TG 4:0_14:0_16:0

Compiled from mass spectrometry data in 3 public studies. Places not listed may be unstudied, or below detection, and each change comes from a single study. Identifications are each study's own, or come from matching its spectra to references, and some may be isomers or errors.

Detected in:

* adipocyte spheroids (Homo sapiens) | 1 study
* white adipose tissue (Homo sapiens) | 1 study
* perigonadal white adipose tissue (Mus musculus) | 1 study
* kidney (Rattus norvegicus) | 1 study
* lung (Rattus norvegicus) | 1 study

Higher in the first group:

* subcutaneous white adipose tissue pools from humans | obese vs lean, subcutaneous depot | 2.2x (n=3)

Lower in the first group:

* TERT-hWA adipocyte spheroids | 1 µM forskolin (3 h, lipolysis) vs DMSO control | 1.7x (n=3)
* perigonadal white adipose tissue of adult mice | adipocyte-specific HSL knockout vs control | 2.2x (n=4)